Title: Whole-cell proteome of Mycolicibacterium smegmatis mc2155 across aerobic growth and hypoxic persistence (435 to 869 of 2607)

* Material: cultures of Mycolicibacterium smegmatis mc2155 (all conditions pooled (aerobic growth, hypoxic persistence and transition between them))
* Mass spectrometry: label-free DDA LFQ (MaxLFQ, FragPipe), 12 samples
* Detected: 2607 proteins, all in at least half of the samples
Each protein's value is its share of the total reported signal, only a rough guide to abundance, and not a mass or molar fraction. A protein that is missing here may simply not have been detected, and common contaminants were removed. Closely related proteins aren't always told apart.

symbol	protein name	share (%)
lysS	Lysine--tRNA ligase	0.053
MSMEG_3247	Branched-chain amino acid ABC transporter substrate-binding protein	0.053
MSMEG_1061	Phosphohydrolase	0.053
inhA	Enoyl-[acyl-carrier-protein] reductase [NADH]	0.052
pgm	Phosphoglucomutase (alpha-D-glucose-1,6-bisphosphate-dependent)	0.052
leuD	3-isopropylmalate dehydratase small subunit	0.052
thiE	Thiamine-phosphate synthase	0.052
MSMEG_6482	Secreted protein	0.052
MSMEG_2198	ThiF family protein	0.052
MSMEG_5707	Cupin domain protein	0.052
sufB	FeS assembly protein SufB	0.052
MSMEG_5037	Oxidoreductase, FAD-binding	0.051
hisS	Histidine--tRNA ligase	0.051
MSMEG_2647	Metallophosphoesterase	0.051
MSMEG_2688	Antibiotic biosynthesis monooxygenase domain protein	0.051
MSMEG_5770	Secreted protein	0.051
MSMEG_1265	Deacetylase sirtuin-type domain-containing protein	0.051
MSMEG_2045	Monoxygenase	0.051
nusG	Transcription termination/antitermination protein NusG	0.05
MSMEG_2410	Putative serine-threonine protein kinase	0.05
MSMEG_3704	3-alpha-hydroxysteroid dehydrogenase	0.05
MSMEG_3238	Sulfurtransferase	0.05
MSMEG_6008	Acetyl-CoA acetyltransferase	0.05
MSMEG_4755	Peptidase M20	0.05
metZ	O-succinylhomoserine sulfhydrylase	0.05
MSMEG_0146	Mosc domain protein	0.05
MSMEG_2471	Pyruvate dehydrogenase E1 component	0.049
MSMEG_5243	Helix-turn-helix motif	0.049
atpFH	ATP synthase subunit b-delta	0.049
MSMEG_2487	4-aminobutyrate aminotransferase	0.049
secA1	Protein translocase subunit SecA 1	0.049
MSMEG_6907	MmcI protein	0.049
htpX	Protease HtpX homolog	0.049
MSMEG_0387	Rmt2 protein	0.049
MSMEG_2408	Aldo-keto reductase MSMEG_2408/MSMEI_2347	0.049
MSMEG_1046	ABC-type molybdenum transport system, ATPase component	0.048
MSMEG_4306	zf-RING_7 domain-containing protein	0.048
rplA	Large ribosomal subunit protein uL1	0.048
valS	Valine--tRNA ligase	0.048
MSMEG_3595	GPP34 family phosphoprotein	0.048
MSMEG_3465	Acyl-CoA synthase	0.048
MSMEG_6485	ATP binding protein	0.047
dnaN	Beta sliding clamp	0.047
MSMEG_2900	2-hydroxy-6-oxo-6-phenylhexa-2,4-dienoate hydrolase	0.047
dapB	4-hydroxy-tetrahydrodipicolinate reductase	0.047
ppc	Phosphoenolpyruvate carboxylase	0.047
MSMEG_5612	Amino-acid acetyltransferase	0.047
gltX	Glutamate--tRNA ligase	0.047
rplI	Large ribosomal subunit protein bL9	0.047
ureC	Urease subunit alpha	0.047
MSMEG_2658	Beta-lactamase	0.046
MSMEG_1451	Arylsulfatase	0.046
MSMEG_0887	Chorismate synthase	0.046
MSMEG_5696	'Cold-shock' DNA-binding domain protein	0.046
MSMEG_2529	Glyoxylate reductase	0.046
hisC	Histidinol-phosphate aminotransferase	0.046
MSMEG_0909	Acyl-ACP thioesterase superfamily protein	0.046
MSMEG_5070	Trypsin	0.046
MSMEG_6906	Putative hydrolase	0.046
MSMEG_1940	Hydrolase, alpha/beta fold family protein	0.045
tesB	Acyl-CoA thioesterase II	0.045
rph	Ribonuclease PH	0.045
MSMEG_3962	Lactate 2-monooxygenase	0.045
MSMEG_4687	Cytosine deaminase	0.045
MSMEG_5717	Pyridoxamine 5'-phosphate oxidase family protein	0.044
MSMEG_0233	Lipoprotein Lpps	0.044
deaD	ATP-dependent RNA helicase DeaD	0.044
MSMEG_0768	Rhodanese domain-containing protein	0.044
fabD	Malonyl CoA-acyl carrier protein transacylase	0.044
MSMEG_6557	Dehydrogenase	0.044
MSMEG_6459	Ferredoxin-dependent glutamate synthase 1	0.044
MSMEG_3125	Cysteine desulfurase	0.044
MSMEG_6286	Putative aminotransferase MSMEG_6286/MSMEI_6121	0.044
MSMEG_4337	Beta-lactamase	0.043
MSMEG_1247	DUF3320 domain-containing protein	0.043
adhc1	NADP-dependent alcohol dehydrogenase C 1	0.043
MSMEG_4563	Puromycin N-acetyltransferase	0.043
MSMEG_2611	Pyridine nucleotide-disulphide oxidoreductase family protein	0.043
leuC	3-isopropylmalate dehydratase large subunit	0.043
MSMEG_3934	Phosphoenolpyruvate synthase	0.043
MSMEG_0416	Glutamyl-tRNA amidotransferase	0.043
guaB1	GMP reductase	0.043
MSMEG_6458	Glutamate synthase, small subunit	0.043
trxB	Thioredoxin reductase	0.043
mutA	Methylmalonyl-CoA mutase	0.043
MSMEG_6434	Conserved protein	0.042
MSMEG_0068	Probable conserved transmembrane protein	0.042
MSMEG_1680	Fimbrial assembly protein FimA	0.042
ftsH	ATP-dependent zinc metalloprotease FtsH	0.042
MSMEG_2953	Ethyl tert-butyl ether degradation EthD	0.042
glf	UDP-galactopyranose mutase	0.042
fasR	HTH-type transcriptional activator FasR	0.042
rplV	Large ribosomal subunit protein uL22	0.042
MSMEG_4308	5'-nucleotidase	0.042
MSMEG_4906	ThiS family protein	0.042
topA	DNA topoisomerase 1	0.041
mtrA	DNA-binding response regulator MtrA	0.041
MSMEG_6389	Probable arabinosyltransferase A	0.041
MSMEG_2571	Cupin 2, conserved barrel	0.041
MSMEG_4557	ABC transporter, ATP-binding protein	0.041
MSMEG_3106	Quinone oxidoreductase	0.041
MSMEG_4692	Uncharacterized protein MSMEG_4692/MSMEI_4575	0.041
hisD	Histidinol dehydrogenase	0.041
ureB	Urease subunit beta	0.041
MSMEG_0546	Methyltransf_25 domain-containing protein	0.041
rplC	Large ribosomal subunit protein uL3	0.041
trpB	Tryptophan synthase beta chain	0.041
MSMEG_1734	Gamma-glutamylcyclotransferase	0.041
ssb	Single-stranded DNA-binding protein	0.041
MSMEG_1885	2Fe-2S iron-sulfur cluster binding domain protein	0.04
MSMEG_0455	Aldehyde dehydrogenase	0.04
MSMEG_5634	Toxin	0.04
MSMEG_6215	SIMPL domain-containing protein	0.04
MSMEG_0070	Lipoprotein	0.04
MSMEG_4287	Integral membrane protein	0.04
polA	DNA polymerase I	0.04
pdxS	Pyridoxal 5'-phosphate synthase subunit PdxS	0.04
rpmG1	Large ribosomal subunit protein bL33A	0.04
MSMEG_2070	Acyl-CoA dehydrogenase family protein	0.04
MSMEG_1884	DUF3168 domain-containing protein	0.039
MSMEG_3380	Pyridoxamine 5'-phosphate oxidase-related, FMN-binding	0.039
ehuB	Ectoine/hydroxyectoine ABC transporter solute-binding protein	0.039
pknA	Non-specific serine/threonine protein kinase	0.039
ksgA	Ribosomal RNA small subunit methyltransferase A	0.039
MSMEG_2416	Cell division initiation protein	0.039
MSMEG_2516	Putative oxidoreductase	0.039
glyS	Glycine--tRNA ligase	0.039
MSMEG_0639	Oligopeptide transport ATP-binding protein AppF	0.039
MSMEG_4891	Alkyl hydroperoxide reductase C	0.039
nucS	Endonuclease NucS	0.039
MSMEG_5658	Epoxide hydrolase	0.039
prcB	Proteasome subunit beta	0.039
glnE	Bifunctional glutamine synthetase adenylyltransferase/adenylyl-removing enzyme	0.039
thrS	Threonine--tRNA ligase	0.038
MSMEG_6127	Anti-sigma factor antagonist	0.038
MSMEG_1826	dTDP-RhA:a-D-GlcNAc-diphosphoryl polyprenol, a-3-L-rhamnosyl transferase	0.038
regX3	Sensory transduction protein RegX3	0.038
murE	UDP-N-acetylmuramoyl-L-alanyl-D-glutamate--2,6-diaminopimelate ligase	0.038
MSMEG_0102	Putative acyl-CoA dehydrogenase	0.038
ilvH	Acetolactate synthase small subunit	0.038
MSMEG_3309	Tryptophan synthase	0.038
MSMEG_4254	AMP-binding enzyme	0.038
MSMEG_2974	Peptidyl-prolyl cis-trans isomerase	0.038
MSMEG_5275	Permease of the major facilitator superfamily protein	0.038
MSMEG_1603	Uncharacterized oxidoreductase MSMEG_1603/MSMEI_1564	0.038
MSMEG_4668	Oxidoreductase alpha (Molybdopterin) subunit	0.038
MSMEG_4450	Alpha/beta hydrolase	0.038
MSMEG_0964	Pyridoxamine 5'-phosphate oxidase family protein	0.038
MSMEG_1255	DNA helicase	0.038
MSMEG_3574	TPR domain protein	0.037
glmU	Bifunctional protein GlmU	0.037
hemB	Delta-aminolevulinic acid dehydratase	0.037
glgB	1,4-alpha-glucan branching enzyme GlgB	0.037
MSMEG_2111	Secreted chorismate mutase	0.037
MSMEG_3178	DNA-directed DNA polymerase	0.037
phoU	Phosphate-specific transport system accessory protein PhoU	0.037
secE	Protein translocase subunit SecE	0.037
dop	Pup deamidase/depupylase	0.037
bphI-2	4-hydroxy-2-oxovalerate aldolase 2	0.037
asnB	Asparagine synthase (Glutamine-hydrolyzing)	0.037
metH	Methionine synthase	0.037
cysS	Cysteine--tRNA ligase	0.037
purM	Phosphoribosylformylglycinamidine cyclo-ligase	0.037
MSMEG_1479	Putative S-adenosyl-L-methionine-dependent methyltransferase MSMEG_1479/MSMEI_1443	0.037
pyrR	Bifunctional protein PyrR	0.036
MSMEG_1353	ABC1 family protein	0.036
MSMEG_6363	Cysteine desulfurase family protein	0.036
MSMEG_0690	Iron-sulfur cluster-binding protein	0.036
MSMEG_5150	Putative pterin-4-alpha-carbinolamine dehydratase	0.036
pntA	Proton-translocating NAD(P)(+) transhydrogenase	0.036
MSMEG_4695	Protozoan/cyanobacterial globin family protein	0.036
ung	Uracil-DNA glycosylase	0.036
MSMEG_3880	Nitrilase/cyanide hydratase and apolipoprotein N-acyltransferase	0.036
MSMEG_6400	Probable conserved transmembrane protein	0.036
MSMEG_5676	Citrate synthase (unknown stereospecificity)	0.036
ychF	Ribosome-binding ATPase YchF	0.036
mshB	1D-myo-inositol 2-acetamido-2-deoxy-alpha-D-glucopyranoside deacetylase	0.036
moaE	Molybdopterin converting factor, subunit 2	0.036
MSMEG_4340	NAD/mycothiol-dependent formaldehyde dehydrogenase	0.036
MSMEG_5064	Malyl-CoA lyase	0.035
secA2	Protein translocase subunit SecA 2	0.035
MSMEG_5209	Hydrolase, alpha/beta fold family protein	0.035
mps2	Phenyloxazoline synthase MbtB	0.035
clpB	Chaperone protein ClpB	0.035
lysA	Diaminopimelate decarboxylase	0.035
MSMEG_5538	[NADP+] succinate-semialdehyde dehydrogenase	0.035
purK	N5-carboxyaminoimidazole ribonucleotide synthase	0.035
infC	Translation initiation factor IF-3	0.035
metG	Methionine--tRNA ligase	0.035
MSMEG_1703	Amidohydrolase	0.035
MSMEG_0948	UPF0336 protein MSMEG_0948	0.035
MSMEG_6630	Uncharacterized protein MSMEG_6630	0.035
MSMEG_1060	Putative Lsr2 protein	0.035
MSMEG_4362	Universal stress protein family protein	0.034
MSMEG_1671	Succinate dehydrogenase hydrophobic membrane anchor protein SdhD	0.034
ilvD	Dihydroxy-acid dehydratase	0.034
dprE2	Decaprenylphosphoryl-2-keto-beta-D-erythro-pentose reductase	0.034
MSMEG_6772	Homoserine O-acetyltransferase	0.034
aroA	3-phosphoshikimate 1-carboxyvinyltransferase	0.034
rpoZ	DNA-directed RNA polymerase subunit omega	0.034
MSMEG_1827	Hydrolase, nudix family protein, putative	0.034
MSMEG_1051	Immunogenic protein MPB64/MPT64	0.034
MSMEG_6207	Polyketide cyclase	0.034
opcA	OpcA protein	0.033
MSMEG_6558	Putative enoyl-CoA hydratase	0.033
MSMEG_3056	ABC transporter ATP-binding protein	0.033
glgM	Alpha-maltose-1-phosphate synthase	0.033
msrB	Peptide-methionine (R)-S-oxide reductase	0.033
MSMEG_0884	Glyoxalase family protein	0.033
rpsL	Small ribosomal subunit protein uS12	0.033
MSMEG_4907	Mov34/MPN/PAD-1 family protein	0.033
MSMEG_6595	Secreted protein	0.033
MSMEG_3873	Cobalamin biosynthesis protein cobIJ	0.033
eltD	Erythritol/L-threitol dehydrogenase	0.033
MSMEG_5520	Bac_luciferase domain-containing protein	0.033
mce	Methylmalonyl-CoA epimerase	0.033
dut	Deoxyuridine 5'-triphosphate nucleotidohydrolase	0.032
MSMEG_5695	Glutathione S-transferase	0.032
cysNC	Multifunctional fusion protein	0.032
MSMEG_2779	DUF3000 domain-containing protein	0.032
MSMEG_5058	ABC transporter, ATP-binding protein SugC	0.032
MSMEG_6649	Methylenetetrahydrofolate reductase	0.032
trpD	Anthranilate phosphoribosyltransferase	0.032
MSMEG_2026	Short chain dehydrogenase	0.032
MSMEG_6423	Glycerophosphoryl diester phosphodiesterase family protein	0.032
MSMEG_4715	Acyl-CoA dehydrogenase	0.031
MSMEG_2744	Thymidylate synthase	0.031
mfd	Transcription-repair-coupling factor	0.031
leuB	3-isopropylmalate dehydrogenase	0.031
serB	Phosphoserine phosphatase	0.031
MSMEG_0754	DUF3151 domain-containing protein	0.031
MSMEG_5404	Propionate--CoA ligase	0.031
MSMEG_2769	Trk system potassium uptake protein TrkA	0.031
MSMEG_3478	Aminopyrimidine aminohydrolase	0.031
pncB	Nicotinate phosphoribosyltransferase	0.031
MSMEG_5352	N-acetyltransferase domain-containing protein	0.031
pks	Polyketide synthase	0.031
MSMEG_6195	Ion-transporting ATPase	0.031
MSMEG_4188	Short chain dehydrogenase	0.031
MSMEG_4833	Putative acyl-CoA dehydrogenase	0.031
rluB	Pseudouridine synthase	0.031
nadA	Quinolinate synthase	0.031
MSMEG_4042	Transcriptional regulator, GntR family protein	0.031
trx	Thioredoxin	0.031
MSMEG_2597	Aldehyde dehydrogenase	0.031
MSMEG_0356	Acetyltransferase	0.031
ribH	6,7-dimethyl-8-ribityllumazine synthase	0.031
pafA	Pup--protein ligase	0.031
MSMEG_4240	Polyprenyl synthetase	0.031
MSMEG_2700	DUF3046 domain-containing protein	0.03
MSMEG_3641	VWFA domain-containing protein	0.03
MSMEG_3261	Thioesterase	0.03
MSMEG_0131	AMP-binding enzyme, putative	0.03
MSMEG_2792	Clp amino terminal domain protein	0.03
MSMEG_0836	Putative glutamate--cysteine ligase 2-1	0.03
MSMEG_6203	Cysteine synthase/cystathionine beta-synthase family protein	0.03
MSMEG_5191	Siderophore binding protein	0.03
MSMEG_5006	Phosphohistidine phosphatase	0.03
MSMEG_2201	Enoyl-CoA hydratase 2	0.03
MSMEG_1133	Bifunctional short chain isoprenyl diphosphate synthase	0.03
aftA	Galactan 5-O-arabinofuranosyltransferase	0.03
rbfA	Ribosome-binding factor A	0.03
MSMEG_1475	Bac_luciferase domain-containing protein	0.03
MSMEG_0795	ABC transporter ATP-binding protein	0.03
MSMEG_5086	Very-long-chain acyl-CoA synthetase	0.03
MSMEG_1366	ABC transporter, ATP-binding protein	0.03
MSMEG_6024	Acetoacetyl-CoA synthase	0.03
gatB	Aspartyl/glutamyl-tRNA(Asn/Gln) amidotransferase subunit B	0.029
MSMEG_1543	Eptc-inducible aldehyde dehydrogenase	0.029
MSMEG_5873	ABC transporter	0.029
MSMEG_5211	Aminotransferase class-III	0.029
rne	Ribonuclease E	0.029
MSMEG_5827	Glyoxalase family protein	0.029
MSMEG_0531	Putative acyl-CoA dehydrogenase	0.029
MSMEG_3677	Non-specific serine/threonine protein kinase	0.029
MSMEG_1931	tRNA-(MS[2]IO[6]A)-hydroxylase MiaE-like protein	0.029
MSMEG_1029	Probable transcriptional regulatory protein	0.029
MSMEG_2431	Amidohydrolase 3	0.029
argD	Acetylornithine aminotransferase	0.029
MSMEG_6596	Methylenetetrahydrofolate reductase	0.029
hypE	Hydrogenase expression/formation protein HypE	0.029
MSMEG_2106	Putative transcriptional regulator	0.029
fbiA	Phosphoenolpyruvate transferase	0.029
ispH	4-hydroxy-3-methylbut-2-enyl diphosphate reductase	0.029
MSMEG_4722	Short-chain dehydrogenase	0.029
MSMEG_3928	[NiFe] hydrogenase, alpha subunit, putative	0.029
MSMEG_4126	Hydrolase, isochorismatase family protein	0.029
nadE	Glutamine-dependent NAD(+) synthetase	0.029
MSMEG_5638	Metallo-beta-lactamase family protein	0.029
hisH	Imidazole glycerol phosphate synthase subunit HisH	0.029
MSMEG_1996	N5,N10-methylenetetrahydromethanopterin reductase-related protein	0.028
MSMEG_6761	Glycerol-3-phosphate dehydrogenase	0.028
nusB	Transcription antitermination protein NusB	0.028
MSMEG_1930	DEAD/DEAH box helicase	0.028
MSMEG_2787	Putative riboflavin biosynthesis protein RibD	0.028
MSMEG_5325	Transcription elongation factor GreB	0.028
MSMEG_5328	dUTPase	0.028
MSMEG_3419	Ferritin-like domain-containing protein	0.028
mmpl4a	Mmp14a protein	0.028
lgt	Phosphatidylglycerol--prolipoprotein diacylglyceryl transferase	0.028
MSMEG_2667	HpcH/HpaI aldolase/citrate lyase family protein, putative	0.028
coaX	Type III pantothenate kinase	0.028
mtnN	Adenosylhomocysteine nucleosidase	0.028
MSMEG_6411	BPH_3 domain-containing protein	0.028
MSMEG_2083	Histidinol-phosphatase	0.028
mmpL3	Trehalose monomycolate exporter MmpL3	0.028
MSMEG_4752	DUF3618 domain-containing protein	0.028
MSMEG_3782	Endoribonuclease L-PSP, putative	0.028
nth	Endonuclease III	0.028
fbiD	Phosphoenolpyruvate guanylyltransferase	0.028
prrA	DNA-binding response regulator PrrA	0.028
MSMEG_0987	DUF4239 domain-containing protein	0.028
mhpF	Acetaldehyde dehydrogenase 2	0.027
apeB	Probable M18 family aminopeptidase 2	0.027
MSMEG_5722	DUF2188 domain-containing protein	0.027
fbiB	Bifunctional F420 biosynthesis protein FbiB	0.027
MSMEG_3287	Hydrolase, alpha/beta fold family protein	0.027
MSMEG_6394	Carboxylesterase Culp6 homolog	0.027
MSMEG_0978	Aminotransferase, class V superfamily protein	0.027
MSMEG_5073	Putative O-methyltransferase MSMEG_5073/MSMEI_4947	0.027
hisE	Phosphoribosyl-ATP pyrophosphatase	0.027
MSMEG_4553	GAF domain, putative	0.027
MSMEG_4320	Alkyl hydroperoxide reductase/ Thiol specific antioxidant/ Mal allergen	0.027
MSMEG_4714	Enoyl-CoA hydratase 2	0.027
MSMEG_0976	CcoQ/FixQ family Cbb3-type cytochrome c oxidase assembly chaperone	0.027
MSMEG_2079	Alcohol dehydrogenase	0.027
nadK	NAD kinase	0.027
MSMEG_6092	Lsr2 protein	0.027
MSMEG_4999	Bacterial extracellular solute-binding protein, family protein 5	0.027
MSMEG_5435	Putative ligase MSMEG_5435/MSMEI_5285	0.027
rmlB	dTDP-glucose 4,6-dehydratase	0.027
kdc	Alpha-keto-acid decarboxylase	0.027
ethA	FAD-containing monooxygenase EthA	0.027
rpmB	50S ribosomal protein L28	0.027
MSMEG_1028	Geranylgeranyl reductase	0.027
MSMEG_5704	WG repeat-containing protein	0.027
purQ	Phosphoribosylformylglycinamidine synthase subunit PurQ	0.026
MSMEG_0703	MDMPI_N domain-containing protein	0.026
pyrC	Dihydroorotase	0.026
MSMEG_2691	Acetyltransferase, gnat family protein	0.026
MSMEG_6369	O-antigen export system, permease protein	0.026
MSMEG_6760	Polyketide cyclase	0.026
MSMEG_1216	ABC-type transport system periplasmic substrate-binding protein	0.026
MSMEG_0929	ErfK/YbiS/YcfS/YnhG family protein	0.026
purU	Formyltetrahydrofolate deformylase	0.026
MSMEG_2092	D-aminopeptidase	0.026
MSMEG_5225	Lipid droplet-associated protein	0.026
MSMEG_5732	Monooxygenase	0.026
MSMEG_2413	Putative methyltransferase	0.026
MSMEG_1049	Methyltransferase, UbiE/COQ5 family protein	0.026
mabA	3-oxoacyl-[acyl-carrier-protein] reductase MabA	0.026
MSMEG_3059	Esterase	0.026
sap	Sigma associated protein	0.026
MSMEG_2788	ATP/GTP-binding integral membrane protein	0.026
MSMEG_0033	Protein phosphatase 2C	0.026
MSMEG_6071	Metallo-beta-lactamase superfamily protein	0.026
MSMEG_2037	Bac_luciferase domain-containing protein	0.026
MSMEG_0924	Hydrolase, carbon-nitrogen family protein	0.026
purA	Adenylosuccinate synthetase	0.025
MSMEG_1342	UPF0336 protein MSMEG_1342	0.025
MSMEG_1048	Probable enoyl-CoA hydratase	0.025
manA	Mannose-6-phosphate isomerase	0.025
MSMEG_4187	Cell envelope protein	0.025
MSMEG_4401	Phosphonoacetaldehyde hydrolase	0.025
MSMEG_4464	Modulator of DNA gyrase	0.025
MSMEG_0127	Oxidoreductase, zinc-binding dehydrogenase family protein	0.025
MSMEG_6804	Sugar ABC transporter substrate-binding protein	0.025
MSMEG_1331	Enoyl-CoA hydratase	0.025
sir2	NAD-dependent protein deacylase Sir2	0.025
MSMEG_0138	Virulence factor Mce family protein	0.025
MSMEG_0369	DUF4194 domain-containing protein	0.025
folP	Dihydropteroate synthase	0.025
MSMEG_1981	Nitroreductase family deazaflavin-dependent oxidoreductase	0.025
MSMEG_3376	Beta-lactamase	0.025
eccCb1	ESX-1 secretion system protein EccCb1	0.025
dnaA	Chromosomal replication initiator protein DnaA	0.025
gatD	Lipid II isoglutaminyl synthase (glutamine-hydrolyzing) subunit GatD	0.025
MSMEG_5215	Nitroreductase	0.025
ligA	DNA ligase A	0.025
MSMEG_0371	Enoyl-CoA hydratase 2	0.024
MSMEG_4497	PhoH family protein	0.024
MSMEG_1023	Integral membrane transporter	0.024
MSMEG_6822	Beta-lactamase	0.024
MSMEG_0640	Oligopeptide transport ATP-binding protein OppD	0.024
khpA	RNA-binding protein KhpA	0.024
MSMEG_0863	Short chain dehydrogenase	0.024
cynT	Carbonic anhydrase	0.024
purT	Biotin carboxylase	0.024
MSMEG_6452	[NADP+] succinate-semialdehyde dehydrogenase	0.024
MSMEG_6730	Putative oxidoreductase YdbC	0.024
MSMEG_5283	Hydrolase, CocE/NonD family protein	0.024
MSMEG_0858	Cell division control protein Cdc48	0.024
MSMEG_4705	Diacylglycerol O-acyltransferase	0.024
MSMEG_4909	DUF2017 domain-containing protein	0.024
MSMEG_1954	ABC1 family protein	0.024
miaB	tRNA-2-methylthio-N(6)-dimethylallyladenosine synthase	0.024
MSMEG_1957	Hydrolase	0.024
MSMEG_1383	Endonuclease IV	0.024
uvrA	UvrABC system protein A	0.024
MSMEG_1291	Putative oxidoreductase	0.024
MSMEG_3496	MmpL4 protein	0.024
MSMEG_0975	CbiA domain-containing protein	0.024
hisG	ATP phosphoribosyltransferase	0.024
apt	Adenine phosphoribosyltransferase	0.023
fadD28	Acyl-CoA synthase	0.023
murT	Lipid II isoglutaminyl synthase (glutamine-hydrolyzing) subunit MurT	0.023
MSMEG_6337	Phosphotransferase enzyme family protein	0.023
MSMEG_5504	Conserved secreted protein	0.023
MSMEG_2593	Gnat-family protein acetyltransferase	0.023
MSMEG_4948	Sua5/YciO/YrdC/YwlC family protein	0.023
MSMEG_6935	N-acetylmuramoyl-L-alanine amidase	0.023
MSMEG_0629	Trans-aconitate 2-methyltransferase	0.023
MSMEG_6128	Two-component system response regulator	0.023
MSMEG_0692	Molecular chaperone	0.023
MSMEG_5114	Acyl-CoA synthase	0.023
MSMEG_3753	Hydrolase	0.023
dapF	Diaminopimelate epimerase	0.023
MSMEG_2983	Secreted protein	0.023
MSMEG_0682	Maleylpyruvate isomerase family mycothiol-dependent enzyme	0.023
rpsK	Small ribosomal subunit protein uS11	0.023
MSMEG_6202	Secreted protein	0.023
MSMEG_1702	Peptidase M20 domain-containing protein 2	0.023
MSMEG_0944	DNA binding domain, excisionase family protein	0.023
ppa	Inorganic pyrophosphatase	0.023
MSMEG_3619	Short chain dehydrogenase	0.023
ponA1	Penicillin-binding protein 1A	0.023
MSMEG_4193	Phosphoglycerate mutase family protein	0.023
pyrH	Uridylate kinase	0.023
mycP1	Mycosin-1	0.023
MSMEG_0595	Glycolate oxidase	0.023
mftD	Pre-mycofactocin synthase	0.023
mak	Maltokinase	0.023
MSMEG_5454	Choloylglycine hydrolase, putative	0.022
MSMEG_2121	Multiphosphoryl transfer protein (MTP)	0.022
sppA	Signal peptide peptidase SppA, 67K type	0.022